**TM9SF3 (Transmembrane 9 superfamily member) in Sus scrofa**

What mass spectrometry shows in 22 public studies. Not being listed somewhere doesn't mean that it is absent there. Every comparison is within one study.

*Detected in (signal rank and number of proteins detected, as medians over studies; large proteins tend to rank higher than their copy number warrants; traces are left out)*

- anterior pituitary cells — rank 300 of 6400 (1 study)
- ileum — rank 470 of 3300 (1 study)
- stomach pylorus — rank 540 of 3000 (1 study)
- oocytes — rank 420 of 1700 (1 study)
- cecum — rank 630 of 3500 (1 study)
- endometrium — rank 770 of 5100 (1 study)
- proximal colon — rank 720 of 3500 (1 study)
- pituitary gland — rank 1100 of 6400 (1 study)
- pancreas — rank 1100 of 6500 (2 studies, 710 to 1500)
- pancreatic ductal organoids — rank 1400 of 8300 (1 study)
- distal colon — rank 930 of 3200 (1 study)
- liver — rank 1300 of 5600 (1 study)
- IPEC-J2 cells (Sus scrofa with Salmonella enterica) — rank 810 of 2100 (1 study)
- lung — rank 1700 of 6100 (1 study)
- duodenum — rank 1400 of 3500 (1 study)
- IPEC-J2 cells — rank 1100 of 2000 (1 study)
- granulosa cells — rank 1700 of 3700 (2 studies, 670 to 2800)
- airway leukocytes — rank 1500 of 2400 (1 study)
- peripheral blood mononuclear cells — rank 1700 of 2800 (1 study)
- lung upper lobe — rank 1900 of 2900 (1 study)
- lung lower lobe — rank 2000 of 3200 (1 study)
- kidney — rank 2100 of 3300 (1 study)
- lung — rank 2600 of 4600 (1 study)
- caudate nucleus — rank 3200 of 5100 (1 study)
- longissimus dorsi muscle — rank 3300 of 5100 (1 study)
- left atrium — rank 3400 of 5200 (1 study)

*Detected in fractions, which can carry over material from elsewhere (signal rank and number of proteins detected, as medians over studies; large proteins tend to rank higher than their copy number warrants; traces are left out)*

- gastric parietal cells, stimulation-associated vesicles — rank 29 of 2400 (1 study)
- gastric parietal cells, tubulovesicles — rank 390 of 2400 (1 study)

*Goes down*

- 6 months vs 0 months old, large-body Lijiang pigs, in longissimus dorsi muscle of large-body Lijiang pigs: 1.9x (n=3)